**Cryab (Alpha-crystallin B chain), Mesocricetus auratus [A0A1U8BYT3]**

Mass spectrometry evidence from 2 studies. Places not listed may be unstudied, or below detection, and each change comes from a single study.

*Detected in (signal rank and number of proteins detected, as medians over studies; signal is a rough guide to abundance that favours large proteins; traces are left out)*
• inferior colliculus — no. 180 of 5000 (1 study)
• BHK-21 cells — no. 2600 of 7000 (1 study)

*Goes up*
• 4 °C cold exposure vs 37 °C, in hamster BHK-21 fibroblast cells: 1.5× (n=4)